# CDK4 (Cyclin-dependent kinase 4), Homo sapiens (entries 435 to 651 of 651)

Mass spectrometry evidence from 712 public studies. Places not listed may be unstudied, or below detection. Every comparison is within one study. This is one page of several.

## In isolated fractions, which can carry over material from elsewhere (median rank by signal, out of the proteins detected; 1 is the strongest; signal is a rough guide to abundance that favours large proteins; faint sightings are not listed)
* engineered vascular tissue, ECM-enriched extract (guanidine) [#2100 of 7800 (1 study)]

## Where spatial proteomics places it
* cytosol [U2OS cells, Flp-In 293 cells, HEK293 cells, SGBS adipocytes, SGBS preadipocytes, CFBE41o- cells]

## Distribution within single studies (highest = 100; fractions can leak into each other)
* pleura cancer cell lines 100, bone cancer cell lines 89, soft tissue cancer cell lines 85, urinary tract cancer cells 71, down to biliary tract cancer cell lines 30
* BT-549 cells 100, HCC1187 cells 92, HCC1569 cells 86, LCC2 cells 74, down to SK-BR-3 cells 54
* CAL-51 cells 100, MDA-MB-157 cells 73, MCF7 cells 68, T47D cells 59, down to BT-20 cells 42
* BT-549 cells 100, HCC2157 cells 73, HCC1599 cells 60, MDA-MB-453 cells 58, down to MDA-MB-231 cells 36
* hepatic stellate cells 100, liver sinusoidal endothelial cells 93, Kupffer cells 5
* ECRF24 cells 100, ACHN cells 36, Caki-1 cells 27, Caki-2 cells 19, down to A-498 cells 12
* MM1 cells 100, MM6 cells 83, Mono-Mac-6 cells 72, ML-2 cells 41, down to SKM-1 cells 8
* SK-MEL-1 cells 100, G-361 cells 15, SK-MEL-3 cells 11, A375 cells 10, down to RPMI-7951 cells 7
* MN-60 cells 100, SEM cells 91, TANOUE cells 86, 697 cells 82, down to P12-ICHIKAWA cells 39
* COR-L24 cells 100, KYSE-270 cells 26, TT cells 17, SU.86.86 cells 14
* HFE cells 100, NUGC cells 39
* HUVEC 100, iPSC-derived endothelial cells 46, induced pluripotent stem cells 18
* HEK293T cells 100, SK-N-AS cells 45, CAL-33 cells 17, Jurkat cells 14
* HEK293T cells 100, RPE1 cells 30, HCT116 cells 26, U2OS cells 24
* Hep3B cells 100, PH5CH hepatocytes 76, SNU-182 cells 49, HuH-1 cells 37, down to SNU-387 cells 18
* LPS141 cells 100, SK-MEL-147 cells 8, MCF7 cells 7, SK-MEL-2 cells 4, down to NCI-H2030 cells 2
* Panc 10.05 cells 100, HPAC cells 58, MIA PaCa-2 cells 39, AsPC-1 cells 27, down to SW1990 cells 20
* Hep3B cells 100, PH5CH cells 75, SNU-182 cells 49, PH5CH-LTm cells 47, down to SNU-387 cells 18
* NIH:OVCAR-3 cells 100, OVSAHO cells 87, ES-2 cells 80, IGROV1 cells 49, down to KURAMOCHI cells 17
* fractions of neural stem cells: cytosol 100, whole 80, nucleus 23
* MOLM-16 cells 100, K562 cells 23, NOMO-1 cells 17
* fractions of HEK293T cells: whole 100, microsomes 74, REEP5-positive ER membrane vesicles 48

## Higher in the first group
* human A549 cells; NS1 G184R vs NS1 G184 virus (F103/M106 background): 2.1x (n=6)
* human A549 cells; NS1 G184R vs NS1 G184 virus (dsRNA-binding mutant, F103/M106 background): 1.6x (n=6)
* human A549 lung adenocarcinoma cells; bleomycin (60 ug/mL, 72 h) vs DMSO control: 1.7x (n=5)
* human A549 lung carcinoma cells; cisplatin vs dimethylformamide vehicle: 1.5x (n=5)
* human A549 lung carcinoma cells; PRDX6 knockdown vs control siRNA: 1.7x (n=3)
* human ASC/TERT1 adipose-derived mesenchymal stem cells carrying a control shRNA vector; osteogenic induction for 14 days vs growth medium (day 0), control shRNA cells: 1.6x (n=3)
* primary B cells isolated from human peripheral blood and cultured; EBV infection (2 days) vs uninfected: 3.6x (n=3)
* primary B cells isolated from human peripheral blood and cultured; EBV infection (4 days) vs uninfected: 3.5x (n=3)
* primary B cells isolated from human peripheral blood and cultured; EBV infection (7 days) vs uninfected: 3.1x (n=3)
* primary B cells isolated from human peripheral blood and cultured; EBV infection (14 days) vs uninfected: 3.2x (n=3)
* primary B cells isolated from human peripheral blood and cultured; EBV infection (28 days) vs uninfected: 3.5x (n=3)
* human BT-549 breast cancer cells vs human MCF-10A breast epithelial cells; BT-549 triple-negative breast cancer cells vs non-tumorigenic MCF-10A cells: 9.2x (n=9)
* human CHLA-25 Ewing sarcoma cells with doxycycline-inducible EWSR1-ERG shRNA; doxycycline-induced EWSR1-ERG knockdown vs untreated: 1.5x (n=3)
* adipocytes differentiated in culture from stromal vascular fraction cells of human subcutaneous adipose tissue; rosiglitazone vs solvent control: 2.5x (n=7)
* human HCT116 colorectal cancer cells; CSC-enriched spheroids in serum-free 3D culture vs adherent parental cells in serum-containing medium: 3.2x (n=3)
* urea-soluble insoluble fraction of human HEK293 cells transfected with huntingtin exon 1 constructs; Httex1 72Q vs Httex1 16Q: 2.4x (n=3)
* human HEK293T cells; MG132 vs DMSO in cysteine-free medium: 2.9x (n=4)
* human HFFF-TERT fibroblasts; MG132 (from 2 h after infection) vs no MG132, in vaccinia virus infection at 12 h: 1.8x (n=3)
* serum-free conditioned medium of human HTB94 chondrosarcoma cells; ADAM15 siRNA knockdown vs non-targeting control siRNA: 2.1x (n=3)
* day-12 induced neurons derived from human H9 embryonic stem cells; ATG12 knockout vs wild type: 2.3x (n=3)
* human iPSC-derived endothelial cells vs human induced pluripotent stem cells; iPSC-derived endothelial cells (day 21) vs undifferentiated iPSCs: 2.6x (n=3)
* human induced pluripotent stem cells differentiated into keratinocytes in culture; passage 0 vs day 17 of differentiation: 1.9x (n=5)
* human K029A melanoma cells; pitavastatin plus GGPP vs pitavastatin alone, in BRAF-inhibitor resistant cells: 1.5x (n=3)
* early-stage non-small cell lung cancer tumours; large cell neuroendocrine carcinoma vs adenocarcinoma: 1.9x (n=10)
* IL-2 expanded human MAIT cells isolated from blood and cultured; stimulation (anti-CD3/CD28, IL-12, IL-18, 18 h) vs IL-2 only: 2.1x (n=4)
* WHO grade I meningioma tumour tissue from patients; formalin-fixed paraffin-embedded vs fresh frozen preservation: 1.5x (n=8)
* pancreatic cells differentiated in vitro from human embryonic stem cell line HUES8; day 59 duct-like organoids vs day 13 pancreatic progenitors: 1.5x (n=3)
* orthotopic tumours from human VCaP prostate cancer cells grown in the prostate of male nude mice; castration-resistant VCaP-CR vs hormone-naive VCaP tumours: 2.6x (n=3)
* human RPE1 cells arrested in G1 with palbociclib; enlarged cells vs contact-inhibited cells, both in palbociclib for 6 days: 1.3x (n=3)
* human SH-SY5Y neuroblastoma cells; retinoic acid (7 days) vs vehicle: quantified only in RA 7 d (n=3)
* human SH-SY5Y neuroblastoma cells; differentiation for 10 days vs undifferentiated, wild type: 1.5x (n=3)
* human SK-N-BE2 neuroblastoma cells; VZV infection (22 h) vs uninfected: 1.6x (n=4)
* human SK-N-BE2 neuroblastoma cells; VZV infection (30 h) vs uninfected: 1.6x (n=4)
* human SUM159 breast cancer cells; MZ1-resistant vs parental: 1.8x (n=4)
* post-mortem middle temporal lobe grey matter from human donors; early-onset Alzheimer's disease vs age-matched cognitively unimpaired younger controls: 1.8x (n=11)
* human THP-1 cells; DYRK1A inhibitor SM13797 (24 h) vs DMSO: 1.5x (n=3)
* human UM-Chor1 chordoma cells expressing Cas9; TBXT-inhibiting DARPin D4 vs control DARPin E3_5, both with non-targeting sgRNA: 2x (n=3)

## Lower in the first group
* human 22Rv1 prostate cancer cells; long-term zinc treatment vs untreated: 1.6x (n=3)
* human 22Rv1 prostate cancer cells; PeS-9 (4 µM, 48 h) vs DMSO vehicle: 1.8x (n=3)
* human A375 melanoma cells; CR-1-31-B (10 nM, 36 h) vs DMSO: 2.4x (n=4)
* BRAF-inhibitor-resistant human A375R melanoma cells selected with PLX4032; CR-1-31-B (10 nM, 36 h) vs DMSO: 3.1x (n=4)
* human A431 epidermoid carcinoma cells; gefitinib (48 h) vs untreated, both with control siRNA: 1.3x (n=3)
* human A549 cells; PR8 virus with NS1 F103/M106 infection vs mock: 2x (n=6)
* human A549 lung epithelial cells; A. baumannii outer membrane vesicles (100 μg/ml, 3 h) vs PBS: 1.8x (n=5)
* chromatin fraction of human BLaER1 cells; 24 h after induction vs uninduced, both DMSO vehicle: 2.3x (n=3)
* brain tissue from human donors; c9+FTLD-TDP vs healthy control: 5.8x (n=10)
* primary normal human bronchial epithelial cells (NHBE) grown in culture; SARS-CoV infection vs mock, both vehicle-treated: 1.6x (n=6)
* primary normal human bronchial epithelial cells (NHBE) grown in culture; SARS-CoV-2 infection vs mock, both vehicle-treated: 1.8x (n=6)
* human BxPC-3 pancreatic ductal adenocarcinoma cells; RS-35d (20 µM, 24 h) vs DMSO vehicle: quantified only in Control (n=3)
* human C3A hepatocellular carcinoma cells; 3D culture vs 2D culture: 3.4x (n=3)
* human cerebral organoids derived from stem cells; day 70 vs day 0 of differentiation: 1.7x (n=4)
* differentiated epithelial cells of human colon organoids grown in vitro vs stem cells of human colon organoids grown in vitro; differentiated cells vs stem cells: 2.1x (n=3)
* 10-week cortical organoids differentiated from human induced pluripotent stem cells vs human induced pluripotent stem cells (UCLiOO017-A-1 line); cortical organoids (IDMA medium) vs undifferentiated iPSCs: quantified only in iPSC (n=3)
* human cultured cell line; 17-AAG vs DMSO, in wild-type cells: 2.1x (n=3)
* human cultured cell line; 17-AAG vs DMSO, in CHIP knockout cells: 2.6x (n=3)
* human neural stem cells differentiated in culture for 14 days vs human neural stem cells in culture; 14 days of differentiation (PBS) vs undifferentiated: 2.4x (n=3)
* human DU145 prostate cancer cells; GC7 vs untreated: 2.4x (n=3)
* patient-derived GNS166 glioma stem cells cultured as adherent neural stem cell cultures; 5 µM FRB56 vs untreated: 1.5x (n=4)
* human HEK293 cells; MRPS27 knockout vs wild type: 3x (n=4)
* human HEK293 cells; MRPS31 knockout vs wild type: 4.4x (n=4)
* human HEK293 cells; BI03058451 (1 µM, 24 h) vs DMSO: 1.6x (n=3)
* human HEK293 cells; cycloheximide (100 µg/ml, 24 h) vs DMSO: 1.7x (n=3)
* human HEK293 cells; CC-885 (1 µM, 24 h) vs DMSO: 1.7x (n=3)
* human HEK293 wild-type cells; hypoxia (1% O2, 1 week) vs normoxia (21% O2): 1.5x (n=3)
* human HEK cells with inducible His-tagged SPG7; doxycycline-induced SPG7 E409Q vs uninduced (DMSO): 2.1x (n=5)
* human HEK293T cells; miR-34a vs negative control siRNA: 1.5x (n=5)
* human HEK293T cells; abasic-modified miR-34a vs negative control siRNA: 1.4x (n=5)
* human HepG2 hepatoma cells; acetaminophen plus interleukin-6 vs interleukin-6 alone: 1.5x (n=3)
* human HepG2 hepatoma cells; diclofenac plus interleukin-6 vs interleukin-6 alone: 2.3x (n=3)
* human HepG2 hepatoma cells; acetaminophen vs DMSO vehicle: 1.6x (n=3)
* human HepG2 hepatoma cells; diclofenac vs DMSO vehicle: 2.1x (n=3)
* immortalized human gingival keratinocyte HGEK-16 cells; HK83 Δtle5 Δglh vs wild-type HK83, both with A. actinomycetemcomitans JP2: 1.8x (n=6)
* human HMC3 microglial cells; narciclasine (24 h) vs DMSO: 1.5x (n=3)
* human Huh7.5 hepatoma cells transduced with lentivirus; Zika virus infection vs mock, in empty-vector control cells: 7.6x (n=4)
* human imBMEP-A immortalized bone marrow erythroid progenitor cells; day 7 vs day 0 of differentiation: 3.1x (n=8)
* proliferative early-passage human IMR90 lung fibroblasts; DMAG-17 (3 days) vs untreated: 3.4x (n=3)
* induced hepatocytes differentiated from human iPSCs in culture vs human induced pluripotent stem cells; induced hepatocytes vs iPSCs, both control: quantified only in iPSC control (n=5)
* human hiPSC-derived Ngn2-induced neurons vs human hiPSCs; Ngn2-induced neurons (18 days) vs hiPSCs: 1.5x (n=2)
* day-12 induced neurons derived from human H9 embryonic stem cells; Torin vs untreated, in quintuple ER-phagy receptor knockout: 1.4x (n=3)
* human iPSC-derived cells carrying doxycycline-inducible NGN2, cultured feeder-free; day 7 of neuronal induction vs undifferentiated iPSCs: 12x (n=3)
* human iPSC-derived cells carrying doxycycline-inducible NGN2, cultured feeder-free; day 14 of neuronal induction vs undifferentiated iPSCs: 6x (n=3)
* human induced pluripotent stem cells 201B7 vs human dermal fibroblasts HDF1388 in culture; iPSC 201B7 vs parental dermal fibroblasts: 2x (n=3)
* human iPSC-derived cardiomyocytes; day 60 vs day 5 of maturation, wild type: 3x (n=3)
* human induced pluripotent stem cells differentiated into keratinocytes in culture; day 17 of differentiation vs day 0: 1.7x (n=5)
* human KOLF2.1J iPSCs differentiated into neurons in culture; day 7 of neuronal differentiation vs undifferentiated iPSCs: 5.6x (n=5)
* human KOLF2.1J iPSCs differentiated into neurons in culture; day 10 of neuronal differentiation vs undifferentiated iPSCs: 8.3x (n=5)
* human KOLF2.1J iPSCs differentiated into neurons in culture; day 14 of neuronal differentiation vs undifferentiated iPSCs: 12x (n=5)
* human KOLF2.1J iPSCs differentiated into neurons in culture; day 21 of neuronal differentiation vs undifferentiated iPSCs: 11x (n=5)
* human KOLF2.1J iPSCs differentiated into neurons in culture; day 28 of neuronal differentiation vs undifferentiated iPSCs: 12x (n=5)
* human Ff-I01 iPSCs differentiated into hepatocyte-like cells in 2D culture; day 4 of differentiation vs day 0 iPSCs: 2x (n=2)
* human Ff-I01 iPSCs differentiated into hepatocyte-like cells in 2D culture; day 7 of differentiation vs day 0 iPSCs: 2.7x (n=3)
* human Ff-I01 iPSCs differentiated into hepatocyte-like cells in 2D culture; day 9 of differentiation vs day 0 iPSCs: 2.5x (n=3)
* human Ff-I01 iPSCs differentiated into hepatocyte-like cells in 2D culture; day 11 of differentiation vs day 0 iPSCs: 3.2x (n=3); this study has 3 more such comparisons
* human K029A melanoma cells; pitavastatin (24 h) vs DMSO, in BRAF-inhibitor resistant cells: 1.6x (n=3)
* chronically BRAF-inhibitor adapted human K029A melanoma cells; pitavastatin (24 h) vs DMSO, in LacZ-expressing cells: 1.4x (n=3)
* human K562 leukemia cells; CDS2 knockout vs control sgRNA: 1.7x (n=4)
* immortalized human KM155C25 skeletal muscle satellite cells; differentiation day 2 (48 h) vs proliferating myoblasts (day -1): 1.4x (n=3)
* immortalized human KM155C25 skeletal muscle satellite cells; differentiation day 3 (72 h) vs proliferating myoblasts (day -1): 1.6x (n=3)
* immortalized human KM155C25 skeletal muscle satellite cells; differentiation day 4 (96 h) vs proliferating myoblasts (day -1): 1.7x (n=3)
* left ventricular myocardial tissue of human adults; aortic valve stenosis vs mitral valve regurgitation: 1.6x (n=17)
* human LNCaP cells grown in charcoal-stripped serum medium; 10 nM R1881 vs ethanol vehicle: 2.6x (n=3)
* human LNCaP cells; compound T (48 h) vs DMSO: 3.3x (n=3)
* human LUHMES cells differentiated towards neurons in culture; day 15 of differentiation vs day 0, wild type: 5.5x (n=3)
* human MCF7 breast cancer cells; STARD7 shRNA knockdown vs control shRNA: 2x (n=3)
* human MCF7 breast cancer cells; tamoxifen-resistant (TAMR) vs parental, both serum-starved and unstimulated: 3x (n=3)
* human MDA-MB-231 triple-negative breast cancer cells; TR-57 (150 nM, 48 h) vs DMSO vehicle: 2.2x (n=11)
* human MIA PaCa-2 pancreatic cancer cells; JPH203 vs untreated: 1.5x (n=3)
* human MM.1S multiple myeloma cells; YKL-06-102 (24 h) vs DMSO: 1.9x (n=2)
* human MM.1S multiple myeloma cells; E14 (1 µM, 18 h) vs DMSO: 5.1x (n=4)
* primary human myotubes differentiated in culture from skeletal muscle myoblasts in serum-free medium; day 10 vs day 1 of differentiation, with IGF1: 3.3x (n=4)
* human NB1 neuroblastoma cells; ALKAL2 with lorlatinib vs ALKAL2 alone, 24 h: 1.8x (n=2)
* human NCI-H1944 lung adenocarcinoma cells; IFN-γ (24 h) vs no IFN-γ, both with negative control siRNA: 1.3x (n=3)
* human NCI-H1944 lung adenocarcinoma cells; IFN-γ (48 h) vs no IFN-γ, both with negative control siRNA: 1.8x (n=3)
* human NCI-H1944 lung adenocarcinoma cells; IFN-γ (24 h) vs no IFN-γ, both with PTP4A1 siRNA: 1.5x (n=3)
* human NCI-H1944 lung adenocarcinoma cells; IFN-γ (48 h) vs no IFN-γ, both with PTP4A1 siRNA: 1.7x (n=3)
* human neuroblastoma cells; CREB knockdown vs control: 2.1x (n=3)
* human high-grade serous ovarian cancer cells; BCL2 inhibitor (72 h) vs DMSO: 1.6x (n=3)
* human PANC-1 pancreatic carcinoma cells; vvDD-IL2 vaccinia virus infection vs mock: 1.3x (n=4)
* human PANC-1 pancreatic cancer cells; RMC-7977 (168 h) vs DMSO: 1.8x (n=3)
* human PaTu-8902 pancreatic cancer cells; 500 nM brequinar (7 days) vs DMSO: 1.6x (n=3)
* human PaTu-8902 pancreatic cancer cells; 5 uM brequinar (7 days) vs DMSO: 1.6x (n=3)
* human PC3 cells; compound T (48 h) vs DMSO: 3x (n=3)
* human PC-3 prostate cancer cells; β-boswellic acid (50 µM, 48 h) vs untreated: 1.9x (n=3)
* human RD embryonal rhabdomyosarcoma cells; STAU1 knockdown vs control: 2.3x (n=3)
* human RD-ES Ewing sarcoma cells with doxycycline-inducible EWSR1-FLI1 shRNA; doxycycline-induced EWSR1-FLI1 knockdown vs untreated: 2.6x (n=3)
* human ReNcell neural stem cells differentiated into neurons; day 3 vs day 0 of neuronal induction, 2D culture: 1.5x (n=2)
* human SEM B-cell acute lymphoblastic leukemia cells carrying an auxin-inducible degron on CTCF; CTCF degradation by IAA (48 h) vs untreated: 1.4x (n=3)
* human SH-SY5Y neuroblastoma cells; differentiated vs undifferentiated, wild type: 2.4x (n=3)
* human SH-SY5Y neuroblastoma cells; retinoic acid in 10% FBS for 6 days vs undifferentiated: 2.2x (n=3)
* human SH-SY5Y neuroblastoma cells; retinoic acid then retinoic acid plus TPA in 10% FBS for 6 days vs undifferentiated: 3.4x (n=3)
* human SH-SY5Y neuroblastoma cells; retinoic acid then retinoic acid plus TPA in 3% FBS for 6 days vs undifferentiated: 2.3x (n=3)
* human SW1222 colorectal cancer cells; hypoxia vs normoxia, both at pH 6.4: 2.8x (n=3)
* human SW1222 colorectal cancer cells; acidic pH 6.4 vs pH 7.4, both in hypoxia: 3.2x (n=3)
* human SW620 colorectal adenocarcinoma cells vs human SW480 colorectal adenocarcinoma cells; SW620 vs SW480 cells: 1.5x (n=3)
* human THP-1 cells; Semliki Forest virus infection vs mock: 2x (n=4)
* PMA-differentiated human THP-1 macrophages; MVA infection (12 h) vs mock-infected (12 h): 1.8x (n=2)
* PMA-differentiated human THP-1 macrophages; MVA infection with cytosine arabinoside (12 h) vs mock-infected (12 h): 1.8x (n=2)
* human U937 promonocytic cells; DON vs untreated: 1.4x (n=3)
* human U937 promonocytic cells; DON plus prostratin vs untreated: 1.6x (n=3)

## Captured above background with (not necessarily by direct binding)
* anti-FLAG pull-downs from human 293 cells transfected with FLAG-AK2 vs anti-FLAG pull-downs from human 293 cells transfected with empty vector; FLAG-AK2 pull-down vs empty vector pull-down, both SDA crosslinked in cells: 2.6x (n=3)
* glutathione-Sepharose pull-downs from human 293T cell lysate; GST-Spike tail (1237-1273) pull-down vs GST alone: quantified only in Full tail (n=3)
* anti-FLAG pull-downs from human AC16 cardiomyocytes; FLAG-PLIN5 pull-down vs FLAG-β-Gal pull-down: quantified only in PLIN5 wt IP (n=3)
* anti-FLAG pull-downs from human AC16 cardiomyocytes; FLAG-PLIN5(Δ461-463) pull-down vs FLAG-β-Gal pull-down: quantified only in PLIN5 Δ461-463 IP (n=3)
* biotinylated DNA pull-downs from nuclear extracts of human glioblastoma stem cells; IQGAP3 promoter region 1 DNA pull-down vs control pull-down: 24x (n=2)
* biotinylated DNA pull-downs from nuclear extracts of human glioblastoma stem cells; IQGAP3 promoter region 2 DNA pull-down vs control pull-down: 23x (n=2)
* anti-AGT immunoprecipitates from human HEK293 cells; AGT-Mi-expressing cells vs untransfected cells, anti-AGT pull-down: 2.2x (n=3)
* anti-Strep pull-downs from human HEK293 Flp-In T-REx cells inducibly expressing SH-tagged bait; SH-SZT2 pull-down (starved) vs SH-GFP pull-down: 28x (n=6)
* pull-downs with recombinant K57A-Rlig1 from lysates of human HEK293 Rlig1-knockout cells vs pull-downs with beads alone from lysates of human HEK293 Rlig1-knockout cells; K57A-Rlig1 pull-down vs bead control, menadione-treated cells: 3x (n=3)
* pull-downs from the cytoplasmic fraction of DSP-crosslinked human HEK293-F cells; anti-CCT3 IP vs mock IgG IP, cytoplasmic fraction: quantified only in cytoplasm CCT3 (n=4)
* pull-downs from the nuclear fraction of DSP-crosslinked human HEK293-F cells; anti-CCT3 IP vs mock IgG IP, nuclear fraction: quantified only in nucleus CCT3 (n=4)
* GlcNAz click-chemistry pull-downs from human HEK293T cells; GlcNAz labeling vs no GlcNAz: 5.8x (n=3)
* anti-FLAG pull-downs from human HEK293T cells; FLAG-SCRIB pull-down vs control pull-down: 7.8x (n=9)
* anti-FLAG pull-downs from human HEK293T cells transfected with FLAG-tagged YARS1 vs anti-FLAG pull-downs from human HEK293T cells transfected with FLAG tag only; FLAG-YARS1 pull-down vs FLAG tag alone: quantified only in FLAG-YARS1 (n=3)
* anti-HA pull-downs from human HEK293T cells; HA-NS1 (F103/M106, G184) pull-down vs untransfected control: quantified only in NS1 FM/G (n=4)
* acyl-biotin exchange pull-downs from human HEK293T cells; with hydroxylamine vs without hydroxylamine: 11x (n=2)
* anti-EGFP pull-downs from human HEK293T cells; EGFP-SEPT6 with RID-CA pull-down vs empty vector control: 2.1x (n=3)
* anti-GFP pull-downs from human HEK293T cells transfected with GFP constructs; BBS6-GFP pull-down vs GFP alone: quantified only in BBS6 bait (n=4)
* anti-FLAG pull-downs from human HEK293T cells; NUDT5 Y74F-3xFlag pull-down vs untagged control pull-down: 2.4x (n=3, technical repeats)
* streptavidin pull-downs of biotinylated proteins from human HMC-1.2 mast cell leukemia cells expressing IRE1α-TurboID vs streptavidin pull-downs of biotinylated proteins from human HMC-1.2 mast cell leukemia cells expressing V5-TurboID; IRE1α-TurboID vs V5-TurboID control, both with tunicamycin: 6.2x (n=3)
* streptavidin pull-downs of biotinylated proteins from human HMC-1.2 mast cell leukemia cells expressing IRE1β-TurboID vs streptavidin pull-downs of biotinylated proteins from human HMC-1.2 mast cell leukemia cells expressing V5-TurboID; IRE1β-TurboID vs V5-TurboID control, both with tunicamycin: 8.7x (n=3)
* probe-labelled proteins enriched by NeutrAvidin pull-down from human Jurkat cells; probe XO44 (2 µM, 1 h) vs DMSO: 15x (n=3)
* probe-labelled proteins enriched by NeutrAvidin pull-down from human Jurkat cells; probe 5a (2 µM, 1 h) vs DMSO: 26x (n=3)
* probe-labelled proteins enriched by NeutrAvidin pull-down from human Jurkat cells; probe 5c (2 µM, 1 h) vs DMSO: 21x (n=3)
* probe-labelled proteins enriched by NeutrAvidin pull-down from human Jurkat cells; probe 5e (2 µM, 1 h) vs DMSO: 10x (n=3)
* streptavidin pull-downs of biotinylated proteins from human MRC-5/hTERT lung fibroblasts expressing TurboID fusions; STAT1-TurboID vs TurboID-GFP, no IFN-α2: quantified only in STAT1 0 min (n=3)
* streptavidin pull-downs from human MV4-11 cells; XO44 probe vs DMSO without probe: quantified only in MV4-11 XO44 (n=2)
* XO44 probe pull-downs from human MV4-11 cells; XO44 probe vs no-probe vehicle: quantified only in Probe only (n=2)
* XO44 probe pull-downs from human MV4-11 cells; 1 µM XO44 probe vs no probe (DMSO only): 86x (n=2)
* primary high-grade serous ovarian cancer cells derived from patient ascites and cultured ex vivo; 3D spheres enriched for cancer stem cells vs adherent 2D culture: 1.8x (n=10)
* streptavidin pull-downs from human RPE1 cells; XO44 probe vs DMSO without probe: quantified only in RPE1 XO44 (n=2)
* streptavidin pull-downs from human SH-SY5Y cells stably expressing myc-APEX2-CCNF; APEX2-CCNF biotinylation with biotin-phenol vs without biotin-phenol: quantified only in with biotin-phenol (n=3)
* biotin-azide Neutravidin pull-downs of photo-crosslinked probe-labelled proteins from human SJSA-1 cells; OB-b3 probe (1 µM) vs null probe (20 µM): 2.3x (n=4)
* streptavidin-type (NeutrAvidin) enrichment of probe-labelled proteins from human SJSA-1 cells; OB-b3 probe vs parent compound OB-b alone: 2.3x (n=4)

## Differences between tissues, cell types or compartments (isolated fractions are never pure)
* Homo sapiens; blood outgrowth endothelial cells vs umbilical vein endothelial cells, both untreated: 2.7x higher (n=3)
* Homo sapiens CD4+ T cells; membrane/organelle fraction vs cytosol, resting cells: 1.9x lower (n=3)
* Homo sapiens cultured cells; nucleus vs cytoplasm in mock-infected cells: 8.6x lower (n=4)
* Homo sapiens; foreskin fibroblasts vs HS980 embryonic stem cells: 1.3x higher (n=3)
* Homo sapiens foreskin fibroblasts; nuclear vs cytoplasmic fraction, mock-infected: 4.7x lower (n=3)
* Homo sapiens; immortalized HCMEC/D3 cells vs primary HBMVEC: 1.7x higher (n=3)
* human HEK293T cells expressing cleavable epitope-tagged REEP5; microsomes vs cell lysate: 1.4x lower (n=3)
* human HEK293T cells expressing cleavable epitope-tagged SEC61b; microsomes vs cell lysate: 1.3x lower (n=3)
* Homo sapiens; HepG2 cells vs PH5CH hepatocytes: 3.2x lower (n=3)
* Homo sapiens; HLE cells vs PH5CH hepatocytes: 2.4x lower (n=3)
* Homo sapiens; Huh-7 Lunet hepatoma cells vs HEK293 cells: 4.5x lower (n=4)
* Homo sapiens; HUVECs vs iPSCs: 5.3x higher (n=3)
* Homo sapiens; hiPS cells vs HEK293 cells, both carrying inducible KRAB-dCas9: 14x lower (n=3)
* Homo sapiens; KURAMOCHI vs OVSAHO cells: 4.8x lower (n=6)
* Homo sapiens; KURAMOCHI vs NIHOVCAR3 cells: 5.6x lower (n=6)
* human neural stem cells; nucleus vs whole cell input: 3.2x lower (n=4)
* human neural stem cells; nucleus vs cytosol: 4.4x lower (n=4)
* Homo sapiens; PC3 vs 22RV1 cells, both vehicle controls in full medium: 1.9x higher (n=2)
* Homo sapiens; skull vs vertebra: 1.7x higher (n=15)

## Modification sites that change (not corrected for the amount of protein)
* Y17 phosphotyrosine (P11802): human TMD8 lymphoma cells expressing BTK; pirtobrutinib vs DMSO in wild-type BTK cells: 2x lower (n=2)